LDBPK_280240 – Glycerol-3-phosphate dehydrogenase, Leishmania donovani [E9BK64]

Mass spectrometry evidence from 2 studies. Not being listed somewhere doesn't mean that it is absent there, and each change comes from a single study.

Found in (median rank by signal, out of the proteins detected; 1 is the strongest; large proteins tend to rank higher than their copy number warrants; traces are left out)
- cultured cells	no. 1100 of 5800 (2 studies, 560 to 1600)
- axenic amastigotes	no. 1300 of 2500 (1 study)

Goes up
- Leishmania donovani ornithine decarboxylase deletion (del-odc) promastigotes | 24 h putrescine starvation vs putrescine-supplemented 0 h | 1.4× (n=3)
- Leishmania donovani ornithine decarboxylase deletion (del-odc) promastigotes | 48 h putrescine starvation vs putrescine-supplemented 0 h | 1.5× (n=3)
- Leishmania donovani spermidine synthase deletion (del-spdsyn) promastigotes | 48 h spermidine starvation vs spermidine-supplemented 0 h | 1.6× (n=3)